== cysS – Cysteine--tRNA ligase, Clostridioides difficile ==

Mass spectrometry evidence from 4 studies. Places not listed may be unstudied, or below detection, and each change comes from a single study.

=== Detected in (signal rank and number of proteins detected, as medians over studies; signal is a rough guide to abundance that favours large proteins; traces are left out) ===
spores: rank 150 of 1100 (1 study)
cultured cells: rank 200 of 1600 (3 studies, 180 to 330)
cultured cells (Clostridioides difficile with Agathobacter rectalis): rank 210 of 1700 (1 study)

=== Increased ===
co-culture with Agathobacter rectalis vs mono-culture, in Clostridioides difficile 630 grown anaerobically in mGAM medium: 1.6-fold (n=4)